## Danio rerio Arf-GAP with coiled-coil, ANK repeat and PH domain-containing protein (acap2b) [A7E2I2]

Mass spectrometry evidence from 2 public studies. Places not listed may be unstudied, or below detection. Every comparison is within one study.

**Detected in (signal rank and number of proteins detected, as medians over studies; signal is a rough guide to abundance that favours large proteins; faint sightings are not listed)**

* liver: no. 3000 of 5200 (1 study)

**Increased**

* day 28 (late stationary phase) vs day 4 (early exponential phase) [zebrafish PAC2 embryonic cell line cultured cells]: 3.4-fold (n=3)
* day 18 (early stationary phase) vs day 7 (mid-exponential phase) [zebrafish PAC2 embryonic cell line cultured cells]: 2.5-fold (n=3)